**Sus scrofa CCN1 (CCN family member 1)**

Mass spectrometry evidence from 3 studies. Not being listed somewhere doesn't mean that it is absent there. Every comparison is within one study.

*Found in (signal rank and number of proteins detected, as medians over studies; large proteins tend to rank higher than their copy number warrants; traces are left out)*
- IPEC-J2 cells — #350 of 2000 (1 study)
- IPEC-J2 cells (Sus scrofa with Salmonella enterica) — #380 of 2100 (1 study)
- anterior pituitary cells — #690 of 6400 (1 study)
- pancreatic ductal organoids — #4100 of 8300 (1 study)